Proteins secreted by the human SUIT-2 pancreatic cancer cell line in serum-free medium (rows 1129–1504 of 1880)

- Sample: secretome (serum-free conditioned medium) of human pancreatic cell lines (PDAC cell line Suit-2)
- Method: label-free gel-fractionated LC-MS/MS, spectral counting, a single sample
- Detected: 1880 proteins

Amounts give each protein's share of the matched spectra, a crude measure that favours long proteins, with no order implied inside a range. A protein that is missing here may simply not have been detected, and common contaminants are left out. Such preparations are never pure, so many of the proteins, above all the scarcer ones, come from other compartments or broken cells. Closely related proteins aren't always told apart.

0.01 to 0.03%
- Angio-associated migratory cell protein (AAMP); usual location: cell membrane and cytoplasm
- L-aminoadipate-semialdehyde dehydrogenase-phosphopantetheinyl transferase (AASDHPPT); usual location: cytoplasm and cytosol
- Putative protein-lysine deacylase ABHD14B (ABHD14B); usual location: cytoplasm and nucleus
- Aconitate hydratase, mitochondrial (ACO2); usual location: mitochondrion
- Cytosolic acyl coenzyme A thioester hydrolase (ACOT7/ACOT7L); usual location: cytoplasm and cytosol
- Acylphosphatase-1 (ACYP1)
- Alpha-adducin (ADD1); usual location: cytoplasm and cytoskeleton
- Adhesion G-protein coupled receptor G6 (ADGRG6); usual location: cell membrane
- Adhesion G protein-coupled receptor L1 (ADGRL1); usual location: cell membrane and cell projection
- Adhesion G protein-coupled receptor L2 (ADGRL2); usual location: postsynaptic cell membrane
- ADP-ribosylhydrolase ARH3 (ADPRS); usual location: nucleus and cytoplasm
- Afamin (AFM); usual location: secreted
- Aflatoxin B1 aldehyde reductase member 2 (AKR7A2); usual location: mitochondrion and Golgi
- Aldehyde dehydrogenase family 16 member A1 (ALDH16A1)
- AMP deaminase 2 (AMPD2)
- Pancreatic alpha-amylase (AMY2A); usual location: secreted and extracellular space
- Rabankyrin-5 (ANKFY1); usual location: cytoplasm and endosome membrane
- Annexin A11 (ANXA11); usual location: cytoplasm and melanosome
- AP-1 complex subunit gamma-1 (AP1G1); usual location: Golgi and cytoplasmic vesicle
- AP-1 complex subunit mu-1 (AP1M1); usual location: Golgi and cytoplasmic vesicle
- DCC-interacting protein 13-alpha (APPL1); usual location: early endosome membrane and nucleus
- Amphiregulin (AREG); usual location: membrane
- E3 ubiquitin-protein ligase ARIH2 (ARIH2); usual location: nucleus and cytoplasm
- Actin-related protein 2/3 complex subunit 5 (ARPC5); usual location: cytoplasm and cytoskeleton
- Cyclic AMP-dependent transcription factor ATF-6 beta (ATF6B); usual location: endoplasmic reticulum and nucleus
- Sodium/potassium-transporting ATPase subunit beta-3 (ATP1B3); usual location: apical cell membrane and basolateral cell membrane
- V-type proton ATPase subunit B, brain isoform (ATP6V1B2/ATP6V1B1); usual location: apical cell membrane and melanosome
- Ataxin-2-like protein (ATXN2L); usual location: membrane and cytoplasm
- Galactosylgalactosylxylosylprotein 3-beta-glucuronosyltransferase 3 (B3GAT3/ZBTB32/LZTS2); usual location: Golgi
- Beta-1,4-galactosyltransferase 3 (B4GALT3); usual location: Golgi
- Beta-1,4-galactosyltransferase 5 (B4GALT5/B4GALT6); usual location: Golgi
- BPTF-associated chromatin complex component 1 (BACC1); usual location: nucleus
- BAG family molecular chaperone regulator 2 (BAG2)
- BAG family molecular chaperone regulator 3 (BAG3); usual location: nucleus and cytoplasm
- Branched-chain-amino-acid aminotransferase, cytosolic (BCAT1); usual location: cytoplasm
- Basigin (BSG); usual location: melanosome and cell membrane
- Complement component 1 Q subcomponent-binding protein, mitochondrial (C1QBP); usual location: mitochondrion and nucleus
- Calcium-binding protein 39 (CAB39); usual location: cytoplasm
- Cell adhesion molecule 4 (CADM4); usual location: membrane
- Calpain small subunit 1 (CAPNS1); usual location: cytoplasm and cell membrane
- Peripheral plasma membrane protein CASK (CASK); usual location: nucleus and cytoplasm
- Caspase-3 (CASP3); usual location: cytoplasm
- Caveolae-associated protein 1 (CAVIN1); usual location: membrane and caveola
- Caveolae-associated protein 2 (CAVIN2); usual location: cytoplasm and cytosol
- Chromobox protein homolog 1 (CBX1); usual location: nucleus
- Complement decay-accelerating factor (CD55); usual location: cell membrane and secreted
- Cell division control protein 42 homolog (CDC42); usual location: cell membrane and cytoplasm
- Cell growth regulator with EF hand domain protein 1 (CGREF1); usual location: secreted
- Protein cholesin (CHLSN); usual location: secreted
- Carbohydrate sulfotransferase 12 (CHST12/CHST13); usual location: Golgi
- Carbohydrate sulfotransferase 3 (CHST3); usual location: Golgi
- Anamorsin (CIAPIN1); usual location: cytoplasm and nucleus
- CXADR-like membrane protein (CLMP); usual location: cell junction and tight junction
- Clustered mitochondria protein homolog (CLUH/PCDHAC2); usual location: cytoplasm and cytoplasmic granule
- CCHC-type zinc finger nucleic acid binding protein (CNBP); usual location: nucleus and cytoplasm
- Calponin-3 (CNN3)
- Protein canopy homolog 2 (CNPY2); usual location: endoplasmic reticulum
- Cartilage oligomeric matrix protein (COMP); usual location: secreted and extracellular space
- COP9 signalosome complex subunit 5 (COPS5); usual location: cytoplasm and cytosol
- COP9 signalosome complex subunit 6 (COPS6); usual location: nucleus and cytoplasm
- Copine-1 (CPNE1); usual location: nucleus and cytoplasm
- Protein CREG1 (CREG1); usual location: secreted
- Crk-like protein (CRKL)
- Rootletin (CROCC); usual location: cytoplasm and cytoskeleton
- Quinone oxidoreductase-like protein 1 (CRYZL1); usual location: early endosome
- Citrate synthase, mitochondrial (CS); usual location: mitochondrion
- Cysteine and glycine-rich protein 1 (CSRP1); usual location: nucleus
- Cullin-2 (CUL2); usual location: nucleus
- Cullin-3 (CUL3); usual location: nucleus and Golgi
- Cullin-4B (CUL4B); usual location: cytoplasm and nucleus
- Protein CutA (CUTA)
- C-X-C motif chemokine 16 (CXCL16); usual location: cell membrane and secreted
- CXXC motif containing zinc binding protein (CZIB)
- DAZ-associated protein 1 (DAZAP1); usual location: cytoplasm and nucleus
- Deoxycytidylate deaminase (DCTD)
- Dynactin subunit 3 (DCTN3); usual location: cytoplasm and cytoskeleton
- dCTP pyrophosphatase 1 (DCTPP1); usual location: mitochondrion and nucleus
- DCN1-like protein 1 (DCUN1D1); usual location: nucleus and cytoplasm
- DCN1-like protein 5 (DCUN1D5); usual location: nucleus and cytoplasm
- Epithelial discoidin domain-containing receptor 1 (DDR1); usual location: cell membrane and secreted
- ATP-dependent RNA helicase DDX1 (DDX1); usual location: nucleus and cytoplasm
- Probable ATP-dependent RNA helicase DDX17 (DDX17); usual location: nucleus and nucleolus
- ATP-dependent RNA helicase DDX19A (DDX19A/DDX19B/DDX25); usual location: cytoplasm and nucleus
- ATP-dependent RNA helicase DDX3X (DDX3X/DDX3Y/DDX4); usual location: cell membrane and nucleus
- DNA fragmentation factor subunit alpha (DFFA); usual location: cytoplasm
- Deoxyhypusine synthase (DHPS)
- ATP-dependent RNA helicase DHX15 (DHX15); usual location: nucleus and nucleolus
- ATP-dependent DNA/RNA helicase DHX36 (DHX36/DHX57); usual location: nucleus and cytoplasm
- Dihydrolipoyl dehydrogenase, mitochondrial (DLD); usual location: mitochondrion and nucleus
- Disks large homolog 1 (DLG1/DLG4); usual location: cell membrane and basolateral cell membrane
- DnaJ homolog subfamily A member 1 (DNAJA1); usual location: membrane and cytoplasm
- DnaJ homolog subfamily C member 8 (DNAJC8); usual location: nucleus
- DnaJ homolog subfamily C member 9 (DNAJC9); usual location: nucleus and cytoplasm
- DNA (cytosine-5)-methyltransferase 1 (DNMT1); usual location: nucleus
- D-aminoacyl-tRNA deacylase 1 (DTD1); usual location: nucleus and cytoplasm
- Deoxyuridine 5'-triphosphate nucleotidohydrolase, mitochondrial (DUT); usual location: nucleus and mitochondrion
- Enoyl-CoA hydratase, mitochondrial (ECHS1); usual location: mitochondrion
- Enoyl-CoA delta isomerase 1, mitochondrial (ECI1); usual location: mitochondrion
- EGF-like repeat and discoidin I-like domain-containing protein 3 (EDIL3); usual location: secreted
- Eukaryotic translation initiation factor 3 subunit J (EIF3J); usual location: cytoplasm
- Eukaryotic translation initiation factor 3 subunit K (EIF3K); usual location: nucleus and cytoplasm
- Elongin-B (ELOB); usual location: nucleus
- Gamma-enolase (ENO2); usual location: cytoplasm and cell membrane
- Epithelial cell adhesion molecule (EPCAM); usual location: lateral cell membrane and cell junction
- Ephrin type-B receptor 2 (EPHB2/EPHB1/EPHA6/…); usual location: cell membrane and cell projection
- Ephrin type-B receptor 4 (EPHB4); usual location: cell membrane
- Epidermal growth factor receptor substrate 15-like 1 (EPS15L1); usual location: cell membrane and nucleus
- ELKS/Rab6-interacting/CAST family member 1 (ERC1); usual location: cytoplasm and cytoskeleton
- Coagulation factor X (F10); usual location: secreted
- Phenylalanine--tRNA ligase alpha subunit (FARSA); usual location: cytoplasm
- Fibroblast growth factor-binding protein 3 (FGFBP3); usual location: secreted
- Four and a half LIM domains protein 1 (FHL1); usual location: cytoplasm and nucleus
- Four and a half LIM domains protein 2 (FHL2); usual location: cytoplasm and nucleus
- Peptidyl-prolyl cis-trans isomerase FKBP2 (FKBP2); usual location: endoplasmic reticulum
- Fibronectin (FN1); usual location: secreted and extracellular space
- Protein farnesyltransferase/geranylgeranyltransferase type-1 subunit alpha (FNTA)
- GDP-fucose protein O-fucosyltransferase 4 (FUT11); usual location: endoplasmic reticulum
- Galactose mutarotase (GALM); usual location: cytoplasm
- Polypeptide N-acetylgalactosaminyltransferase 1 (GALNT1); usual location: Golgi and secreted
- Polypeptide N-acetylgalactosaminyltransferase 4 (GALNT4); usual location: Golgi
- Guanylate-binding protein 4 (GBP4/GBP7); usual location: Golgi and cytoplasm
- GTP cyclohydrolase 1 feedback regulatory protein (GCHFR); usual location: nucleus and cytoplasm
- Glutamate--cysteine ligase regulatory subunit (GCLM)
- N-acetyllactosaminide beta-1,6-N-acetylglucosaminyl-transferase (GCNT2); usual location: Golgi
- Geranylgeranyl pyrophosphate synthase (GGPS1); usual location: cytoplasm and perinuclear region
- GTPase IMAP family member 4 (GIMAP4/GIMAP6); usual location: cytoplasm and cytosol
- Beta-galactosidase (GLB1); usual location: lysosome and cytoplasm
- Glutaredoxin-1 (GLRX); usual location: cytoplasm
- Glia maturation factor beta (GMFB)
- Mannose-1-phosphate guanylyltransferase catalytic subunit beta (GMPPB); usual location: cytoplasm
- Guanine nucleotide-binding protein G(i) subunit alpha-2 (GNAI2/GNAT1/GNAT2/…); usual location: cytoplasm and cytoskeleton
- N-acetylglucosamine-6-sulfatase (GNS); usual location: lysosome
- Golgin subfamily A member 3 (GOLGA3); usual location: cytoplasm and Golgi
- Glutathione S-transferase theta-2B (GSTT2B/GSTT2); usual location: cytoplasm and cytosol
- Histone H1.2 (H1-2/H1-4/H1-3/…); usual location: nucleus and chromosome
- Histone H1.5 (H1-5); usual location: nucleus and chromosome
- Histone H3.2 (H3C15/H3-4/H3-3A/…); usual location: nucleus and chromosome
- Histone acetyltransferase type B catalytic subunit (HAT1); usual location: nucleus and mitochondrion
- Protein HEXIM1 (HEXIM1); usual location: nucleus and cytoplasm
- Hepatocyte growth factor-regulated tyrosine kinase substrate (HGS); usual location: cytoplasm and early endosome membrane
- Protein Hikeshi (HIKESHI); usual location: cytoplasm and cytosol
- Hexokinase-2 (HK2); usual location: mitochondrion and cytoplasm
- HLA class I histocompatibility antigen, C alpha chain (HLA-C); usual location: cell membrane and endoplasmic reticulum
- Heterogeneous nuclear ribonucleoprotein A0 (HNRNPA0); usual location: nucleus
- Heterogeneous nuclear ribonucleoprotein D-like (HNRNPDL); usual location: nucleus and cytoplasm
- Heterogeneous nuclear ribonucleoprotein H3 (HNRNPH3); usual location: nucleus
- Heterogeneous nuclear ribonucleoprotein M (HNRNPM); usual location: nucleus and nucleolus
- Heterogeneous nuclear ribonucleoprotein U-like protein 2 (HNRNPUL2); usual location: nucleus
- 15-hydroxyprostaglandin dehydrogenase [NAD(+)] (HPGD); usual location: cytoplasm
- Hsp70-binding protein 1 (HSPBP1)
- E3 ubiquitin-protein ligase HUWE1 (HUWE1/CARNS1); usual location: cytoplasm and nucleus
- Isoleucine--tRNA ligase, cytoplasmic (IARS1); usual location: cytoplasm and cytosol
- Iduronate 2-sulfatase (IDS); usual location: lysosome
- Interleukin-1 receptor accessory protein (IL1RAP); usual location: cell membrane and secreted
- Inositol monophosphatase 1 (IMPA1); usual location: cytoplasm
- Importin-9 (IPO9); usual location: cytoplasm and nucleus
- Integrin alpha-V (ITGAV); usual location: cell membrane and cell junction
- Inosine triphosphate pyrophosphatase (ITPA); usual location: cytoplasm
- Janus kinase and microtubule-interacting protein 3 (JAKMIP3); usual location: Golgi
- Chromosome-associated kinesin KIF4A (KIF4A/KIF4B); usual location: nucleus and cytoplasm
- Importin subunit alpha-4 (KPNA3); usual location: cytoplasm and nucleus
- Glutathione S-transferase LANCL1 (LANCL1); usual location: cytoplasm and cell membrane
- LanC-like protein 2 (LANCL2); usual location: nucleus and cytoplasm
- La-related protein 1 (LARP1/LARP1B); usual location: cytoplasm and cytoplasmic granule
- Phospholysine phosphohistidine inorganic pyrophosphate phosphatase (LHPP); usual location: cytoplasm and nucleus
- Leukemia inhibitory factor (LIF); usual location: secreted
- Lipase member H (LIPH); usual location: secreted and cell membrane
- Leucyl-cystinyl aminopeptidase (LNPEP); usual location: cell membrane and secreted
- Leucine-rich repeat-containing protein 47 (LRRC47)
- U6 snRNA-associated Sm-like protein LSm3 (LSM3); usual location: nucleus
- U6 snRNA-associated Sm-like protein LSm4 (LSM4); usual location: nucleus
- Putative RNA-binding protein Luc7-like 2 (LUC7L2/FMC1/LUC7L); usual location: nucleus and nucleoplasm
- Lumican (LUM); usual location: secreted and extracellular space
- Acyl-protein thioesterase 1 (LYPLA1); usual location: cytoplasm and cell membrane
- Microtubule-actin cross-linking factor 1, isoforms 1/2/3/4/5 (MACF1); usual location: cytoplasm and cytoskeleton
- Endoplasmic reticulum mannosyl-oligosaccharide 1,2-alpha-mannosidase (MAN1B1/ZNF862); usual location: endoplasmic reticulum
- Glycoprotein endo-alpha-1,2-mannosidase-like protein (MANEAL); usual location: Golgi
- MARCKS-related protein (MARCKSL1); usual location: cytoplasm and cytoskeleton
- Matrilin-3 (MATN3); usual location: secreted
- Myoglobin (MB); usual location: cytoplasm and sarcoplasm
- Protein MEMO1 (MEMO1)
- Methionine aminopeptidase 1 (METAP1); usual location: cytoplasm
- Lactadherin (MFGE8); usual location: membrane and secreted
- Methylated-DNA--protein-cysteine methyltransferase (MGMT); usual location: nucleus
- Diphosphomevalonate decarboxylase (MVD); usual location: cytoplasm
- Myeloid-derived growth factor (MYDGF); usual location: secreted and endoplasmic reticulum
- N-alpha-acetyltransferase 50 (NAA50); usual location: cytoplasm and nucleus
- Alpha-N-acetylgalactosaminidase (NAGA); usual location: lysosome
- N-acetyl-D-glucosamine kinase (NAGK)
- N-acetylneuraminate-9-phosphate synthase (NANS)
- Alpha-soluble NSF attachment protein (NAPA/NAPB); usual location: cell membrane
- Neuroblastoma suppressor of tumorigenicity 1 (NBL1); usual location: secreted
- Nck-associated protein 1 (NCKAP1); usual location: cell membrane and cell projection
- Natural cytotoxicity triggering receptor 3 ligand 1 (NCR3LG1); usual location: cell membrane
- Protein NDRG2 (NDRG2); usual location: cytoplasm and perinuclear region
- Bifunctional heparan sulfate N-deacetylase/N-sulfotransferase 2 (NDST2); usual location: Golgi
- Nectin-2 (NECTIN2); usual location: cell membrane
- Sialidase-1 (NEU1); usual location: lysosome and cell membrane
- Na(+)/H(+) exchange regulatory cofactor NHE-RF2 (NHERF2); usual location: endomembrane system and nucleus
- NIF3-like protein 1 (NIF3L1/SOHLH2/CCDC169); usual location: cytoplasm and nucleus
- Cytosolic purine 5'-nucleotidase (NT5C2); usual location: cytoplasm and cytosol
- Nuclear ubiquitous casein and cyclin-dependent kinase substrate 1 (NUCKS1); usual location: nucleus and chromosome
- NudC domain-containing protein 1 (NUDCD1); usual location: cytoplasm and nucleus
- NudC domain-containing protein 3 (NUDCD3)
- Oxidized purine nucleoside triphosphate hydrolase (NUDT1); usual location: cytoplasm and cytosol
- Bis(5'-nucleosyl)-tetraphosphatase [asymmetrical] (NUDT2)
- ADP-ribose pyrophosphatase, mitochondrial (NUDT9); usual location: mitochondrion
- FMR1-interacting protein NUFIP2 (NUFIP2); usual location: nucleus and cytoplasm
- Out at first protein homolog (OAF)
- Ornithine aminotransferase, mitochondrial (OAT); usual location: mitochondrion
- Protein O-GlcNAcase (OGA); usual location: nucleus and cytoplasm
- Opioid growth factor receptor (OGFR); usual location: cytoplasm and nucleus
- Protein OS-9 (OS9); usual location: endoplasmic reticulum
- Oxysterol-binding protein 1 (OSBP); usual location: cytoplasm and cytosol
- Polyadenylate-binding protein-interacting protein 1 (PAIP1); usual location: cytoplasm
- Bifunctional 3'-phosphoadenosine 5'-phosphosulfate synthase 1 (PAPSS1)
- PEST proteolytic signal-containing nuclear protein (PCNP); usual location: nucleus
- Proprotein convertase subtilisin/kexin type 5 (PCSK5); usual location: secreted and endomembrane system
- 28 kDa heat- and acid-stable phosphoprotein (PDAP1)
- Programmed cell death protein 10 (PDCD10); usual location: cytoplasm and Golgi
- Programmed cell death protein 5 (PDCD5)
- Programmed cell death protein 6 (PDCD6); usual location: endoplasmic reticulum and cytoplasmic vesicle
- Platelet-derived growth factor subunit A (PDGFA); usual location: secreted
- Platelet-derived growth factor C (PDGFC); usual location: cytoplasm and cytosol
- Astrocytic phosphoprotein PEA-15 (PEA15); usual location: cytoplasm
- Prefoldin subunit 1 (PFDN1)
- Prefoldin subunit 6 (PFDN6)
- ATP-dependent 6-phosphofructokinase, liver type (PFKL); usual location: cytoplasm
- Glycerol-3-phosphate phosphatase (PGP)
- 14 kDa phosphohistidine phosphatase (PHPT1); usual location: cytoplasm
- Peptidyl-prolyl cis-trans isomerase NIMA-interacting 4 (PIN4); usual location: nucleus and nucleolus
- PITH domain-containing protein 1 (PITHD1); usual location: cytoplasm
- Phosphatidylinositol transfer protein alpha isoform (PITPNA); usual location: cytoplasm and nucleus
- Pleiotropic regulator 1 (PLRG1); usual location: nucleus
- Phosphomannomutase 2 (PMM2); usual location: cytoplasm
- GDP-fucose protein O-fucosyltransferase 1 (POFUT1); usual location: endoplasmic reticulum
- DNA-directed RNA polymerases I, II, and III subunit RPABC1 (POLR2E); usual location: nucleus and nucleolus
- Periostin (POSTN); usual location: Golgi and secreted
- Inorganic pyrophosphatase 2, mitochondrial (PPA2); usual location: mitochondrion
- Peptidyl-prolyl cis-trans isomerase C (PPIC); usual location: cytoplasm
- Peptidyl-prolyl cis-trans isomerase H (PPIH); usual location: nucleus and cytoplasm
- Peptidyl-prolyl cis-trans isomerase-like 1 (PPIL1); usual location: nucleus
- Protein phosphatase methylesterase 1 (PPME1)
- Protein phosphatase 1 regulatory subunit 12A (PPP1R12A); usual location: cytoplasm and cytoskeleton
- Serine/threonine-protein phosphatase 4 regulatory subunit 3A (PPP4R3A/PPP4R3B); usual location: cytoplasm and cytoskeleton
- Serine/threonine-protein phosphatase 6 catalytic subunit (PPP6C); usual location: mitochondrion and cytoplasm
- Serine/threonine-protein phosphatase 6 regulatory subunit 3 (PPP6R3); usual location: cytoplasm and nucleus
- Peroxiredoxin-5, mitochondrial (PRDX5); usual location: mitochondrion and cytoplasm
- cAMP-dependent protein kinase catalytic subunit alpha (PRKACA); usual location: cytoplasm and cell membrane
- Major prion protein (PRNP); usual location: cell membrane and Golgi
- Serine protease 1 (PRSS1); usual location: secreted and extracellular space
- Phosphoribosyltransferase domain-containing protein 1 (PRTFDC1)
- PC4 and SFRS1-interacting protein (PSIP1); usual location: nucleus
- Proteasome subunit beta type-10 (PSMB10); usual location: cytoplasm and nucleus
- Proteasome subunit beta type-9 (PSMB9); usual location: cytoplasm and nucleus
- 26S proteasome non-ATPase regulatory subunit 14 (PSMD14)
- 26S proteasome non-ATPase regulatory subunit 4 (PSMD4/PIPSL)
- 26S proteasome non-ATPase regulatory subunit 7 (PSMD7)
- 26S proteasome non-ATPase regulatory subunit 8 (PSMD8)
- Proteasome assembly chaperone 2 (PSMG2); usual location: nucleus
- Paraspeckle component 1 (PSPC1); usual location: nucleus and nucleolus
- Serine/threonine-protein phosphatase 2A activator (PTPA); usual location: cytoplasm and nucleus
- Receptor-type tyrosine-protein phosphatase gamma (PTPRG); usual location: membrane
- Receptor-type tyrosine-protein phosphatase eta (PTPRJ); usual location: cell membrane and cell projection
- Putative peptidyl-tRNA hydrolase PTRHD1 (PTRHD1)
- Transcriptional activator protein Pur-alpha (PURA); usual location: nucleus
- Sulfhydryl oxidase 2 (QSOX2); usual location: membrane and secreted
- Ras-related protein Rab-14 (RAB14); usual location: recycling endosome and early endosome membrane
- Ras-related protein Rab-8A (RAB8A); usual location: cell membrane and Golgi
- Rab9 effector protein with kelch motifs (RABEPK); usual location: cytoplasm and endosome membrane
- Ras-related protein Ral-B (RALB); usual location: cell membrane and midbody
- Ras-related protein Rap-1b (RAP1B/RAP1BL); usual location: cell membrane and cytoplasm
- RNA-binding protein 4 (RBM4); usual location: nucleus and nucleolus
- E3 ubiquitin-protein ligase RBX1 (RBX1); usual location: cytoplasm and nucleus
- Regulator of G-protein signaling 10 (RGS10); usual location: cytoplasm and cytosol
- Roundabout homolog 1 (ROBO1/ROBO2); usual location: cell membrane and cell projection
- Ribose-5-phosphate isomerase (RPIA)
- Large ribosomal subunit protein eL19 (RPL19); usual location: cytoplasm
- Large ribosomal subunit protein eL22 (RPL22/RPL22L1); usual location: cytoplasm
- Large ribosomal subunit protein eL24 (RPL24); usual location: cytoplasm
- Large ribosomal subunit protein eL32 (RPL32); usual location: cytoplasm
- Large ribosomal subunit protein eL6 (RPL6); usual location: cytoplasm and cytosol
- Regulation of nuclear pre-mRNA domain-containing protein 1B (RPRD1B/RPRD1A); usual location: nucleus
- Small ribosomal subunit protein eS24 (RPS24); usual location: cytoplasm and nucleus
- Small ribosomal subunit protein eS25 (RPS25); usual location: cytoplasm
- Small ribosomal subunit protein eS27 (RPS27); usual location: cytoplasm and nucleus
- Small ribosomal subunit protein eS6 (RPS6); usual location: cytoplasm and nucleus
- Ribosomal protein S6 kinase alpha-3 (RPS6KA3/RPS6KA6); usual location: nucleus and cytoplasm
- Remodeling and spacing factor 1 (RSF1); usual location: nucleus
- Ras suppressor protein 1 (RSU1)
- RNA-splicing ligase RtcB homolog (RTCB); usual location: nucleus and cytoplasm
- Protein S100-A2 (S100A2)
- Protein S100-A9 (S100A9); usual location: secreted and cytoplasm
- SAP domain-containing ribonucleoprotein (SARNP); usual location: nucleus
- Spliceosome associated factor 3, U4/U6 recycling protein (SART3); usual location: nucleus and nucleoplasm
- Sterol carrier protein 2 (SCP2); usual location: peroxisome and cytoplasm
- Syndecan-4 (SDC4); usual location: membrane and secreted
- SEC14-like protein 2 (SEC14L2); usual location: cytoplasm and nucleus
- Selenide, water dikinase 1 (SEPHS1); usual location: cell membrane and nucleus
- Splicing factor 3B subunit 5 (SF3B5); usual location: nucleus
- SH3 domain-binding glutamic acid-rich-like protein 3 (SH3BGRL3); usual location: cytoplasm and cytosol
- Serine hydroxymethyltransferase, mitochondrial (SHMT2); usual location: mitochondrion and cytoplasm
- Sedoheptulokinase (SHPK); usual location: cytoplasm
- Superkiller complex protein 2 (SKIC2); usual location: nucleus and cytoplasm
- Superkiller complex protein 3 (SKIC3); usual location: cytoplasm and nucleus
- Superkiller complex protein 8 (SKIC8); usual location: nucleus and cytoplasm
- S-phase kinase-associated protein 1 (SKP1)
- SWI/SNF complex subunit SMARCC2 (SMARCC2); usual location: nucleus
- Structural maintenance of chromosomes protein 1A (SMC1A); usual location: nucleus and chromosome
- U5 small nuclear ribonucleoprotein 200 kDa helicase (SNRNP200); usual location: nucleus
- Small nuclear ribonucleoprotein Sm D1 (SNRPD1); usual location: cytoplasm and cytosol
- Small nuclear ribonucleoprotein E (SNRPE); usual location: cytoplasm and cytosol
- Sorting nexin-12 (SNX12); usual location: membrane
- Sorting nexin-2 (SNX2); usual location: early endosome membrane and cell projection
- Sorting nexin-3 (SNX3); usual location: early endosome and cytoplasmic vesicle
- Sepiapterin reductase (SPR); usual location: cytoplasm
- Sorcin (SRI); usual location: cytoplasm and sarcoplasmic reticulum membrane
- Signal recognition particle 14 kDa protein (SRP14); usual location: cytoplasm
- Signal recognition particle 9 kDa protein (SRP9); usual location: cytoplasm
- Serrate RNA effector molecule homolog (SRRT); usual location: nucleus and nucleoplasm
- Serine/arginine-rich splicing factor 3 (SRSF3); usual location: nucleus and cytoplasm
- Signal transducer and activator of transcription 3 (STAT3); usual location: cytoplasm and nucleus
- Double-stranded RNA-binding protein Staufen homolog 1 (STAU1); usual location: cytoplasm and rough endoplasmic reticulum
- Serine/threonine-protein kinase 24 (STK24); usual location: cytoplasm and nucleus
- Inactive C-alpha-formylglycine-generating enzyme 2 (SUMF2); usual location: endoplasmic reticulum
- TATA-binding protein-associated factor 2N (TAF15); usual location: nucleus and cytoplasm
- Tax1-binding protein 3 (TAX1BP3); usual location: cytoplasm and nucleus
- Tubulin-folding cofactor B (TBCB); usual location: cytoplasm and cytoskeleton
- TRPM8 channel-associated factor 1 (TCAF1); usual location: cell membrane
- Testin (TES); usual location: cytoplasm and cell junction
- Transforming growth factor beta receptor type 3 (TGFBR3); usual location: cell membrane and secreted
- Trans-Golgi network integral membrane protein 2 (TGOLN2); usual location: cell membrane and Golgi
- THUMP domain-containing protein 1 (THUMPD1)
- Thymocyte nuclear protein 1 (THYN1); usual location: nucleus
- Metalloproteinase inhibitor 4 (TIMP4); usual location: secreted
- TIP41-like protein (TIPRL); usual location: cytoplasm
- Tight junction protein 1 (TJP1); usual location: cell membrane and cell junction
- Tight junction protein 2 (TJP2); usual location: cell junction and adherens junction
- Thymidine kinase, cytosolic (TK1); usual location: cytoplasm
- Transmembrane emp24 domain-containing protein 4 (TMED4); usual location: endoplasmic reticulum
- 182 kDa tankyrase-1-binding protein (TNKS1BP1); usual location: nucleus and cytoplasm
- Torsin-1B (TOR1B); usual location: endoplasmic reticulum and nucleus
- Transformer-2 protein homolog beta (TRA2B); usual location: nucleus
- Trafficking protein particle complex subunit 3 (TRAPPC3); usual location: Golgi and endoplasmic reticulum
- E3 ubiquitin/ISG15 ligase TRIM25 (TRIM25); usual location: cytoplasm and stress granule
- Translin-associated protein X (TSNAX); usual location: cytoplasm and perinuclear region
- Tubulin alpha-1A chain (TUBA1A/TUBA3E); usual location: cytoplasm and cytoskeleton
- Tubulin alpha-1C chain (TUBA1C); usual location: cytoplasm and cytoskeleton
- Tubulin alpha-4A chain (TUBA4A); usual location: cytoplasm and cytoskeleton
- Tubulin beta-2A chain (TUBB2A); usual location: cytoplasm and cytoskeleton
- Tubulin beta-8 chain (TUBB8); usual location: cytoplasm and cytoskeleton
- Thioredoxin domain-containing protein 12 (TXNDC12); usual location: endoplasmic reticulum
- Ubiquitin-conjugating enzyme E2 S (UBE2S)
- Ubiquitin conjugation factor E4 A (UBE4A); usual location: cytoplasm
- Ubiquitin-like domain-containing CTD phosphatase 1 (UBLCP1); usual location: nucleus
- Ubiquitin carboxyl-terminal hydrolase isozyme L5 (UCHL5); usual location: cytoplasm and nucleus
- Uridine 5'-monophosphate synthase (UMPS)
- Protein unc-45 homolog A (UNC45A); usual location: cytoplasm and perinuclear region
- Uridine phosphorylase 1 (UPP1)
- Ubiquitin carboxyl-terminal hydrolase 10 (USP10); usual location: cytoplasm and nucleus
- Ubiquitin carboxyl-terminal hydrolase 47 (USP47); usual location: cytoplasm
- Vascular endothelial growth factor A, long form (VEGFA); usual location: cytoplasm and nucleus
- Neurosecretory protein VGF (VGF); usual location: secreted and cytoplasmic vesicle
- Pantetheinase (VNN1); usual location: cell membrane
- Vacuolar protein sorting-associated protein 37B (VPS37B); usual location: late endosome membrane
- Vacuolar protein sorting-associated protein VTA1 homolog (VTA1); usual location: cytoplasm and endosome membrane
- Ribosome biogenesis protein WDR12 (WDR12); usual location: nucleus and nucleolus
- Methylosome protein WDR77 (WDR77); usual location: nucleus and cytoplasm
- Synaptobrevin homolog YKT6 (YKT6); usual location: cytoplasm and cytosol
- YTH domain-containing family protein 3 (YTHDF3/YTHDF1); usual location: cytoplasm and cytosol
- BUB3-interacting and GLEBS motif-containing protein ZNF207 (ZNF207); usual location: nucleus and chromosome
- Protein ZNRD2 (ZNRD2); usual location: cytoplasm
- Zyxin (ZYX); usual location: cytoplasm and cytoskeleton

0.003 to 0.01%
- cAMP-dependent protein kinase type II-alpha regulatory subunit (PRKAR2A); usual location: cytoplasm and cell membrane
- Switch-associated protein 70 (SWAP70); usual location: cytoplasm and cell membrane
- Vasorin (VASN); usual location: membrane and secreted